ohrB – Organic hydroperoxide resistance protein OhrB, Bacillus subtilis [P80242]

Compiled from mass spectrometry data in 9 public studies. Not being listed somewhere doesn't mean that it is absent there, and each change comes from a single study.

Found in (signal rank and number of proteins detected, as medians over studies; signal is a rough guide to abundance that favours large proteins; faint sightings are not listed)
- pellicle biofilm | no. 430 of 2500 (1 study)
- spores | no. 350 of 1500 (2 studies, 300 to 390)
- spores and germinating cells | no. 420 of 1500 (1 study)
- cultured cells | no. 790 of 1500 (4 studies, 460 to 950)

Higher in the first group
- 75 g/L surfactin (10 min) vs untreated, in Bacillus subtilis strain 168 (KM0) cells grown in mineral salt medium: 3.4-fold (n=3)
- 3% ethanol (60 min) vs untreated, in Bacillus subtilis PY79 wild-type cells: 370-fold (n=3)
- 3% ethanol (60 min) vs untreated, in stressosome deletion strain, in Bacillus subtilis PY79 cells with clean deletion of rsbRA-rsbS and all other stressosome components: 8.2-fold (n=3)
- 3% ethanol (60 min) vs untreated, in rsbRA/rsbS stop-codon strain, in Bacillus subtilis PY79 cells with stop codons in rsbRA and rsbS and deletion of other stressosome components: 3500-fold (n=3)
- 30 min at 54 °C vs before heat shock, ymcA deletion, in Bacillus subtilis cultures grown in LB medium at 37 °C: 4.5-fold (n=3)
- 60 min at 54 °C vs before heat shock, ymcA deletion, in Bacillus subtilis cultures grown in LB medium at 37 °C: 6.3-fold (n=3)
- transition phase vs late exponential phase, wild type, in Bacillus subtilis 168 cells grown in LB: 3.9-fold (n=4)
- transition phase vs late exponential phase, ymcA deletion, in Bacillus subtilis 168 cells grown in LB: 4.1-fold (n=4)
- transition phase vs late exponential phase, (p)ppGpp0 mutant, in Bacillus subtilis 168 cells grown in LB: 12-fold (n=4)
- transition phase vs late exponential phase, (p)ppGpp0 ymcA double mutant, in Bacillus subtilis 168 cells grown in LB: 12-fold (n=4)
- ymcA deletion vs wild type, late exponential phase, in Bacillus subtilis 168 cells grown in LB: 2.1-fold (n=4)

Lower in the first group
- ymcA deletion vs (p)ppGpp0 parent, late exponential phase, in Bacillus subtilis 168 cells grown in LB: 2.3-fold (n=4)
- 20 h vs 8 h of biofilm growth, in pellicle biofilm of Bacillus subtilis NCIB 3610: 6.6-fold (n=3)
- 32 h vs 8 h of biofilm growth, in pellicle biofilm of Bacillus subtilis NCIB 3610: 3.8-fold (n=3)